Title: At1g15480 (Pentatricopeptide repeat-containing protein At1g15480, mitochondrial) in Arabidopsis thaliana [Q9XI21]

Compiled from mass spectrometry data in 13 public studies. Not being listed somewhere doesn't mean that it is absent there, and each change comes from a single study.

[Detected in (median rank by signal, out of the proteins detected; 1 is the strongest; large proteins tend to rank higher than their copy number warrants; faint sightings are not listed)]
cultured cells | rank 1700 of 4700 (2 studies, 1400 to 2100)
mature pollen | rank 1700 of 3700 (1 study)
seed | rank 3300 of 7800 (1 study)
cell suspension culture | rank 3300 of 4800 (1 study)
whole plant | rank 4400 of 8500 (2 studies, 4200 to 4600)
seedling | rank 3700 of 5700 (2 studies)
root | rank 4800 of 7300 (2 studies, 4100 to 5400)

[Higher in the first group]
leaves of mature rosette of Arabidopsis thaliana; ciaf1-1 mutant vs wild type Col-0: 1.5× (n=2)

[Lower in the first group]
seeds of Arabidopsis thaliana accession Cvi-0 vs seeds of Arabidopsis thaliana accession Col-0; Cvi-0 vs Col-0, imbibed seeds, monosomal fraction: 2.6× (n=3)
Arabidopsis thaliana Col-0 plants; nitrogen starvation vs control with nitrogen: 1.7× (n=4)
Arabidopsis thaliana plants; carbon starvation vs control with carbon, in atg5 knockout: 2× (n=4)
Arabidopsis thaliana plants; nitrogen starvation vs control with nitrogen, in atg5 knockout: 2.7× (n=4)

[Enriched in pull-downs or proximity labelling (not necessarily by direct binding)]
anti-HA pull-downs from mitochondria purified from Arabidopsis thaliana; mtIF3-HA pull-down vs wild-type control pull-down: 14× (n=2)